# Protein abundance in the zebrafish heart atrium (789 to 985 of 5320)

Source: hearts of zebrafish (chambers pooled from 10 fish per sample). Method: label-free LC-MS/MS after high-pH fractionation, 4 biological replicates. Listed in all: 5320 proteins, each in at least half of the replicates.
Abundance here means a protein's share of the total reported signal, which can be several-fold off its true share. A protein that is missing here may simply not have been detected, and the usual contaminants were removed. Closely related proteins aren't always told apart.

| rank | gene | accession | description | abundance (ppm) | found in |
| --- | --- | --- | --- | --- | --- |
| 789 | cryz | ENSDARP00000118753 | crystallin, zeta (quinone reductase) | 110 | 4/4 |
| 790 | rpl21 | ENSDARP00000016158 | ribosomal protein L21 | 110 | 4/4 |
| 791 | pcmt | ENSDARP00000119861 | l-isoaspartyl protein carboxyl methyltransferase | 110 | 4/4 |
| 792 | kars | ENSDARP00000064925 | lysyl-tRNA synthetase | 110 | 4/4 |
| 793 | slc12a7b | ENSDARP00000083665 | solute carrier family 12, member 7b | 110 | 4/4 |
| 794 | uso1 | ENSDARP00000015515 | USO1 homolog, vesicle docking protein (yeast) | 110 | 4/4 |
| 795 | ENSDARG00000090938 | ENSDARP00000109908 | microtubule-associated protein 4 | 110 | 4/4 |
| 796 | pebp1 | ENSDARP00000112865 | phosphatidylethanolamine binding protein 1 | 110 | 4/4 |
| 797 | f13a1b | ENSDARP00000123898 | coagulation factor XIII, A1 polypeptide b | 100 | 4/4 |
| 798 | rplp2l | ENSDARP00000022552 | ribosomal protein, large P2, like | 100 | 4/4 |
| 799 | ddost | ENSDARP00000105892 | dolichyl-diphosphooligosaccharide-protein glycosyltransferase | 100 | 4/4 |
| 800 | puraa | ENSDARP00000122416 | purine-rich element binding protein A | 100 | 4/4 |
| 801 | txn2 | ENSDARP00000046994 | thioredoxin 2 | 100 | 4/4 |
| 802 | rps13 | ENSDARP00000052729 | ribosomal protein S13 | 100 | 4/4 |
| 803 | rps8 | P62247 | Small ribosomal subunit protein eS8 | 100 | 4/4 |
| 804 | psmd6 | ENSDARP00000094762 | proteasome (prosome, macropain) 26S subunit, non-ATPase, 6 | 100 | 4/4 |
| 805 | eprs | ENSDARP00000070224 | glutamyl-prolyl-tRNA synthetase | 100 | 4/4 |
| 806 | nars | ENSDARP00000121524 | asparaginyl-tRNA synthetase | 100 | 4/4 |
| 807 | hnrnpa0l | ENSDARP00000052510 | heterogeneous nuclear ribonucleoprotein A0, like | 100 | 4/4 |
| 808 | arpc2 | ENSDARP00000090576 | actin related protein 2/3 complex, subunit 2 | 100 | 4/4 |
| 809 | scinlb | ENSDARP00000075639 | scinderin like b | 100 | 4/4 |
| 810 | capns1b | ENSDARP00000021850 | calpain, small subunit 1 b | 100 | 4/4 |
| 811 | poldip2 | ENSDARP00000108680 | polymerase (DNA-directed), delta interacting protein 2 | 100 | 4/4 |
| 812 | hnrpkl | ENSDARP00000116598 | heterogeneous nuclear ribonucleoprotein K, like | 100 | 4/4 |
| 813 | glyctk | ENSDARP00000124654 | glycerate kinase | 100 | 4/4 |
| 814 | mtap | Q7ZV22 | S-methyl-5'-thioadenosine phosphorylase | 100 | 4/4 |
| 815 | hnrnpul1l | ENSDARP00000098055 | Uncharacterized protein | 100 | 4/4 |
| 816 | marcksl1b | Q6NWH2 | MARCKS-related protein 1-B | 100 | 4/4 |
| 817 | cndp2 | ENSDARP00000120032 | CNDP dipeptidase 2 (metallopeptidase M20 family) | 100 | 4/4 |
| 818 | kng1 | ENSDARP00000036317 | kininogen 1 | 100 | 4/4 |
| 819 | copa | ENSDARP00000107355 | coatomer protein complex, subunit alpha | 100 | 4/4 |
| 820 | coq6 | F1RAX8 | Ubiquinone biosynthesis monooxygenase COQ6, mitochondrial | 100 | 4/4 |
| 821 | nppb | ENSDARP00000060764 | Natriuretic peptide | 100 | 4/4 |
| 822 | pdia4 | ENSDARP00000018458 | protein disulfide isomerase associated 4 | 100 | 4/4 |
| 823 | slc6a4a | ENSDARP00000081336 | solute carrier family 6 (neurotransmitter transporter, serotonin), member 4A | 100 | 4/4 |
| 824 | scamp1 | ENSDARP00000053595 | secretory carrier membrane protein 1 | 99 | 4/4 |
| 825 | slc25a20 | ENSDARP00000059139 | solute carrier family 25 (carnitine/acylcarnitine translocase), member 20 | 99 | 4/4 |
| 826 | cmpk | ENSDARP00000113335 | cytidylate kinase | 99 | 4/4 |
| 827 | si:ch211-186e20.7 | ENSDARP00000123705 |  | 99 | 4/4 |
| 828 | hdlbpa | ENSDARP00000055770 | high density lipoprotein-binding protein a | 99 | 4/4 |
| 829 | mtx2 | ENSDARP00000041857 | metaxin 2 | 98 | 4/4 |
| 830 | ptgesl | ENSDARP00000111602 | prostaglandin E synthase 2-like | 98 | 4/4 |
| 831 | psmd2 | ENSDARP00000107004 | proteasome (prosome, macropain) 26S subunit, non-ATPase, 2 | 98 | 4/4 |
| 832 | stom | ENSDARP00000120230 | stomatin | 98 | 4/4 |
| 833 | tnnc2 | ENSDARP00000095111 | troponin C type 2 (fast) | 98 | 4/4 |
| 834 | rmdn1 | ENSDARP00000101059 | regulator of microtubule dynamics 1 | 98 | 4/4 |
| 835 | grpel1 | ENSDARP00000026495 | GrpE-like 1, mitochondrial | 97 | 4/4 |
| 836 | s100u | ENSDARP00000119966 | S100 calcium binding protein U | 97 | 4/4 |
| 837 | isoc2 | A0JME6 | Isochorismatase domain-containing protein 2 | 97 | 4/4 |
| 838 | nsfl1c | ENSDARP00000115283 | NSFL1 (p97) cofactor (p47) | 97 | 4/4 |
| 839 | prkar2aa | ENSDARP00000048675 | protein kinase, cAMP-dependent, regulatory, type II, alpha A | 96 | 4/4 |
| 840 | tpp2 | ENSDARP00000126605 | tripeptidyl peptidase II | 96 | 4/4 |
| 841 | rtn1a | ENSDARP00000071046 | reticulon 1a | 96 | 4/4 |
| 842 | rhoaa | Q6NUX8 | Rho-related GTP-binding protein RhoA-A | 95 | 4/4 |
| 843 | mapre1b | ENSDARP00000111083 | microtubule-associated protein, RP/EB family, member 1b | 95 | 4/4 |
| 844 | scinla | ENSDARP00000106848 | scinderin like a | 95 | 4/4 |
| 845 | apooa | ENSDARP00000112076 | apolipoprotein O, a | 95 | 4/4 |
| 846 | fam120c | ENSDARP00000065880 | family with sequence similarity 120C | 95 | 4/4 |
| 847 | cotl1 | ENSDARP00000037758 | coactosin-like 1 (Dictyostelium) | 94 | 4/4 |
| 848 | mtpn | ENSDARP00000072408 | myotrophin | 94 | 4/4 |
| 849 | ndufab1a | ENSDARP00000075780 | NADH dehydrogenase (ubiquinone) 1, alpha/beta subcomplex, 1a | 94 | 4/4 |
| 850 | dcn | ENSDARP00000112310 | decorin | 93 | 4/4 |
| 851 | leg1a | A5PF61 | Protein leg1a | 93 | 4/4 |
| 852 | zgc:193541 | ENSDARP00000126933 |  | 93 | 4/4 |
| 853 | DHDH | ENSDARP00000115782 | dihydrodiol dehydrogenase (dimeric) | 92 | 4/4 |
| 854 | timm13 | Q6DGJ3 | Mitochondrial import inner membrane translocase subunit Tim13 | 92 | 4/4 |
| 855 | rab10 | ENSDARP00000067775 | RAB10, member RAS oncogene family | 92 | 4/4 |
| 856 | g3bp1 | ENSDARP00000121211 | GTPase activating protein (SH3 domain) binding protein 1 | 92 | 4/4 |
| 857 | vtg3 | ENSDARP00000023158 | vitellogenin 3, phosvitinless | 92 | 4/4 |
| 858 | cap2 | ENSDARP00000067534 | CAP, adenylate cyclase-associated protein, 2 (yeast) | 91 | 4/4 |
| 859 | si:rp71-36a1.3 | ENSDARP00000115240 |  | 91 | 4/4 |
| 860 | purba | ENSDARP00000101062 | purine-rich element binding protein Ba | 91 | 4/4 |
| 861 | st13 | ENSDARP00000112549 | suppression of tumorigenicity 13 (colon carcinoma) (Hsp70 interacting protein) | 91 | 4/4 |
| 862 | sept9a | ENSDARP00000112030 | septin 9a | 91 | 4/4 |
| 863 | zgc:66156 | ENSDARP00000051359 | myosin, heavy chain 13, skeletal muscle | 91 | 4/4 |
| 864 | psmb5 | ENSDARP00000099755 | proteasome (prosome, macropain) subunit, beta type, 5 | 91 | 4/4 |
| 865 | TPM1 | ENSDARP00000002483 | tropomyosin 1 (alpha) | 90 | 4/4 |
| 866 | pdlim3b | ENSDARP00000015078 | PDZ and LIM domain 3b | 90 | 4/4 |
| 867 | tceb1b | ENSDARP00000118581 | transcription elongation factor B (SIII), polypeptide 1b | 90 | 4/4 |
| 868 | c3a.3 | ENSDARP00000052682 | complement component c3c | 90 | 4/4 |
| 869 | ssb | ENSDARP00000041626 | Sjogren syndrome antigen B (autoantigen La) | 90 | 4/4 |
| 870 | cox7c | ENSDARP00000069896 | cytochrome c oxidase, subunit VIIc | 89 | 3/4 |
| 871 | rpl23 | Q6PC14 | Large ribosomal subunit protein uL14 | 89 | 4/4 |
| 872 | pygma | ENSDARP00000072337 | phosphorylase, glycogen (muscle) A | 89 | 4/4 |
| 873 | col18a1a | ENSDARP00000108133 | collagen type XVIII, alpha 1 | 89 | 4/4 |
| 874 | coasy | ENSDARP00000062735 | Coenzyme A synthase | 89 | 4/4 |
| 875 | ilf2 | Q6NZ06 | Interleukin enhancer-binding factor 2 homolog | 89 | 4/4 |
| 876 | hnrpl | ENSDARP00000051183 | heterogeneous nuclear ribonucleoprotein L | 89 | 4/4 |
| 877 | apoea | ENSDARP00000110656 | apolipoprotein Ea | 89 | 4/4 |
| 878 | rps11 | ENSDARP00000069513 | ribosomal protein S11 | 88 | 4/4 |
| 879 | ENSDARP00000121708 | ENSDARP00000121708 | septin 6 | 88 | 4/4 |
| 880 | rsu1 | ENSDARP00000106400 | Ras suppressor protein 1 | 88 | 4/4 |
| 881 | cfl2 | ENSDARP00000006783 | cofilin 2 (muscle) | 88 | 4/4 |
| 882 | ktn1 | ENSDARP00000107134 | kinectin 1 | 88 | 4/4 |
| 883 | cand1 | ENSDARP00000011017 | cullin-associated and neddylation-dissociated 1 | 88 | 4/4 |
| 884 | krt97 | ENSDARP00000096586 |  | 87 | 4/4 |
| 885 | usp7 | ENSDARP00000002502 | ubiquitin specific peptidase 7 (herpes virus-associated) | 87 | 4/4 |
| 886 | acot7 | ENSDARP00000118830 | acyl-CoA thioesterase 7 | 87 | 4/4 |
| 887 | rab14 | ENSDARP00000106078 | RAB14, member RAS oncogene family | 87 | 4/4 |
| 888 | prkar1aa | Q5I0F6 | cAMP-dependent protein kinase type I-alpha regulatory subunit | 87 | 4/4 |
| 889 | capn2a | ENSDARP00000099976 | calpain 2, (m/II) large subunit a | 87 | 4/4 |
| 890 | ppa1b | ENSDARP00000040408 | pyrophosphatase (inorganic) 1b | 86 | 4/4 |
| 891 | pkp3b | ENSDARP00000101802 | plakophilin 3 | 86 | 4/4 |
| 892 | ptmaa | ENSDARP00000009093 | prothymosin, alpha a | 86 | 4/4 |
| 893 | ppp2cb | ENSDARP00000062145 | protein phosphatase 2 (formerly 2A), catalytic subunit, beta isoform | 86 | 4/4 |
| 894 | khsrp | ENSDARP00000032748 | KH-type splicing regulatory protein | 86 | 4/4 |
| 895 | VWA5A | ENSDARP00000016334 | von Willebrand factor A domain containing 5A | 86 | 4/4 |
| 896 | spryd4 | ENSDARP00000037635 | SPRY domain containing 4 | 85 | 4/4 |
| 897 | alox5b.3 | ENSDARP00000093033 | arachidonate 5-lipoxygenase b, tandem duplicate 3 | 85 | 4/4 |
| 898 | wu:fk65c09 | ENSDARP00000090936 |  | 85 | 4/4 |
| 899 | ppt1 | ENSDARP00000058490 | palmitoyl-protein thioesterase 1 (ceroid-lipofuscinosis, neuronal 1, infantile) | 85 | 4/4 |
| 900 | retsat | Q5BLE8 | All-trans-retinol 13,14-reductase | 85 | 4/4 |
| 901 | ywhaqa | ENSDARP00000062382 | tyrosine 3-monooxygenase/tryptophan 5-monooxygenase activation protein, theta polypeptide a | 85 | 4/4 |
| 902 | rbm4.2 | ENSDARP00000102928 | RNA binding motif protein 4.2 | 85 | 4/4 |
| 903 | idh1 | ENSDARP00000023774 | isocitrate dehydrogenase 1 (NADP+), soluble | 85 | 4/4 |
| 904 | dctn2 | ENSDARP00000093918 | dynactin 2 (p50) | 85 | 4/4 |
| 905 | ech1 | ENSDARP00000019234 | enoyl CoA hydratase 1, peroxisomal | 85 | 4/4 |
| 906 | atl2 | ENSDARP00000074909 | atlastin GTPase 2 | 85 | 4/4 |
| 907 | ykt6 | ENSDARP00000121331 | YKT6 v-SNARE homolog (S. cerevisiae) | 85 | 4/4 |
| 908 | acot13 | ENSDARP00000117803 | acyl-CoA thioesterase 13 | 85 | 4/4 |
| 909 | akr7a3 | ENSDARP00000003850 | aldo-keto reductase family 7, member A3 (aflatoxin aldehyde reductase) | 85 | 4/4 |
| 910 | copg2 | Q9PUE4 | Coatomer subunit gamma-2 | 84 | 4/4 |
| 911 | tpm4b | ENSDARP00000088646 | tropomyosin 4b | 84 | 4/4 |
| 912 | si:ch211-14a17.10 | ENSDARP00000101866 |  | 84 | 4/4 |
| 913 | lbr | ENSDARP00000015055 | lamin B receptor | 84 | 4/4 |
| 914 | rab2a | ENSDARP00000003571 | RAB2A, member RAS oncogene family | 84 | 4/4 |
| 915 | dnm2a | ENSDARP00000025652 | dynamin 2a | 84 | 4/4 |
| 916 | tagln2 | ENSDARP00000049899 | transgelin 2 | 84 | 4/4 |
| 917 | aldh1l1 | ENSDARP00000099570 | aldehyde dehydrogenase 1 family, member L1 | 84 | 4/4 |
| 918 | eef1b2 | ENSDARP00000065372 | eukaryotic translation elongation factor 1 beta 2 | 84 | 4/4 |
| 919 | rock2a | ENSDARP00000122621 | rho-associated, coiled-coil containing protein kinase 2a | 84 | 4/4 |
| 920 | serpinb1l3 | ENSDARP00000027639 | serpin peptidase inhibitor, clade B (ovalbumin), member 1, like 3 | 84 | 4/4 |
| 921 | lratb | ENSDARP00000106047 |  | 84 | 4/4 |
| 922 | ilk | ENSDARP00000073983 | integrin linked kinase | 84 | 4/4 |
| 923 | tmed10 | ENSDARP00000060684 | transmembrane emp24-like trafficking protein 10 (yeast) | 84 | 4/4 |
| 924 | ENSDARG00000091927 | ENSDARP00000059450 | coiled-coil domain containing 141 | 84 | 4/4 |
| 925 | acsl1a | ENSDARP00000039916 | acyl-CoA synthetase long-chain family member 1a | 84 | 4/4 |
| 926 | calrl | ENSDARP00000023354 | calreticulin like | 84 | 4/4 |
| 927 | csrp3 | ENSDARP00000053403 | cysteine and glycine-rich protein 3 (cardiac LIM protein) | 83 | 4/4 |
| 928 | psmd7 | ENSDARP00000089001 | proteasome (prosome, macropain) 26S subunit, non-ATPase, 7 (Mov34 homolog) | 83 | 4/4 |
| 929 | rpl18a | Q7ZWJ4 | Large ribosomal subunit protein eL20 | 83 | 4/4 |
| 930 | rpl19 | Q6P5L3 | Large ribosomal subunit protein eL19 | 83 | 4/4 |
| 931 | lasp1 | ENSDARP00000051806 | LIM and SH3 protein 1 | 83 | 4/4 |
| 932 | tuba8l4 | ENSDARP00000029933 | tubulin, alpha 8 like 4 | 83 | 4/4 |
| 933 | dpp3 | ENSDARP00000006875 | dipeptidylpeptidase 3 | 83 | 4/4 |
| 934 | adssl1 | ENSDARP00000046076 | adenylosuccinate synthase like 1 | 82 | 4/4 |
| 935 | lamb1b | ENSDARP00000066944 | laminin, beta 1b | 82 | 4/4 |
| 936 | h2az2a | Q71PD7 | Histone H2A.V | 82 | 4/4 |
| 937 | ank2b | ENSDARP00000114785 | ankyrin 2b, neuronal | 82 | 4/4 |
| 938 | col6a2 | ENSDARP00000082031 | collagen, type VI, alpha 2 | 81 | 4/4 |
| 939 | nono | ENSDARP00000014106 | non-POU domain containing, octamer-binding | 81 | 4/4 |
| 940 | RPS17 | ENSDARP00000129150 | ribosomal protein S17 | 81 | 4/4 |
| 941 | ranbp1 | ENSDARP00000101406 | RAN binding protein 1 | 80 | 4/4 |
| 942 | aoc2 | ENSDARP00000121793 | amine oxidase, copper containing 2 | 80 | 4/4 |
| 943 | dctn1a | ENSDARP00000093570 | dynactin 1a | 80 | 4/4 |
| 944 | hnrnpub | ENSDARP00000112099 | heterogeneous nuclear ribonucleoprotein Ub | 80 | 4/4 |
| 945 | cst14b.1 | ENSDARP00000067593 |  | 80 | 4/4 |
| 946 | dynll1 | ENSDARP00000092617 | dynein, light chain, LC8-type 1 | 80 | 4/4 |
| 947 | tjp1a | ENSDARP00000099537 | tight junction protein 1a | 80 | 4/4 |
| 948 | eif4a3 | ENSDARP00000027276 | eukaryotic translation initiation factor 4A, isoform 3 | 80 | 4/4 |
| 949 | pcyt2 | ENSDARP00000063134 | phosphate cytidylyltransferase 2, ethanolamine | 80 | 4/4 |
| 950 | actn3b | ENSDARP00000000803 | actinin alpha 3b | 80 | 4/4 |
| 951 | cttn | ENSDARP00000007792 | cortactin | 80 | 4/4 |
| 952 | clip1a | ENSDARP00000099513 | CAP-GLY domain containing linker protein 1a | 79 | 4/4 |
| 953 | rpl24 | ENSDARP00000126732 | ribosomal protein L24 | 79 | 4/4 |
| 954 | chchd3a | ENSDARP00000105322 | coiled-coil-helix-coiled-coil-helix domain containing 3 | 79 | 4/4 |
| 955 | trdn | ENSDARP00000091815 | triadin | 79 | 4/4 |
| 956 | cdc42l | ENSDARP00000058736 | cell division cycle 42, like | 79 | 4/4 |
| 957 | farsb | ENSDARP00000007817 | phenylalanyl-tRNA synthetase, beta subunit | 79 | 4/4 |
| 958 | ppp1r13l | ENSDARP00000011892 | protein phosphatase 1, regulatory (inhibitor) subunit 13 like | 79 | 4/4 |
| 959 | osbp | ENSDARP00000121021 | oxysterol binding protein | 79 | 4/4 |
| 960 | si:dkey-51e6.1 | ENSDARP00000061755 | si:dkey-51e6.1 | 79 | 4/4 |
| 961 | eif4h | ENSDARP00000100272 | eukaryotic translation initiation factor 4h | 79 | 4/4 |
| 962 | rpl18 | ENSDARP00000043172 | ribosomal protein L18 | 78 | 4/4 |
| 963 | rab5c | ENSDARP00000033828 | RAB5C, member RAS oncogene family | 78 | 4/4 |
| 964 | pfn2 | ENSDARP00000095458 | profilin 2 | 78 | 4/4 |
| 965 | cfl1l | ENSDARP00000006420 | cofilin 1 (non-muscle), like | 77 | 4/4 |
| 966 | nsfb | ENSDARP00000127392 | N-ethylmaleimide-sensitive factor b | 77 | 4/4 |
| 967 | arpc3 | ENSDARP00000075074 | actin related protein 2/3 complex, subunit 3 | 77 | 4/4 |
| 968 | ap2m1a | Q6NWK2 | AP-2 complex subunit mu-A | 77 | 4/4 |
| 969 | pcmtl | ENSDARP00000118411 | l-isoaspartyl protein carboxyl methyltransferase, like | 77 | 4/4 |
| 970 | eif3s6ip | ENSDARP00000090402 | eukaryotic translation initiation factor 3, subunit 6 interacting protein | 77 | 4/4 |
| 971 | ube2e1 | ENSDARP00000122141 | ribosomal protein L15 | 77 | 4/4 |
| 972 | rbp4 | ENSDARP00000099156 | retinol binding protein 4, plasma | 76 | 4/4 |
| 973 | mecr | Q6GQN8 | Enoyl-[acyl-carrier-protein] reductase, mitochondrial | 76 | 4/4 |
| 974 | agt | ENSDARP00000017923 | angiotensinogen | 76 | 4/4 |
| 975 | gcdha | ENSDARP00000112983 | glutaryl-Coenzyme A dehydrogenase | 76 | 4/4 |
| 976 | tns1b | ENSDARP00000023241 | tensin 1 | 76 | 4/4 |
| 977 | psmd8 | ENSDARP00000025160 | proteasome (prosome, macropain) 26S subunit, non-ATPase, 8 | 76 | 4/4 |
| 978 | snx12 | ENSDARP00000112873 | sorting nexin 12 | 76 | 4/4 |
| 979 | ddx3a | ENSDARP00000002260 | DEAD (Asp-Glu-Ala-Asp) box polypeptide 3 | 76 | 4/4 |
| 980 | snx6 | ENSDARP00000123712 | sorting nexin 6 | 76 | 4/4 |
| 981 | eif2s1b | ENSDARP00000068470 | eukaryotic translation initiation factor 2, subunit 1 alpha b | 76 | 4/4 |
| 982 | hspa4b | ENSDARP00000020214 | heat shock protein 4b | 76 | 4/4 |
| 983 | rtn4ip1 | ENSDARP00000040031 | reticulon 4 interacting protein 1 | 75 | 4/4 |
| 984 | mpc2 | ENSDARP00000031014 | mitochondrial pyruvate carrier 2 | 75 | 4/4 |
| 985 | actn4 | ENSDARP00000029491 | actinin, alpha 4 | 75 | 4/4 |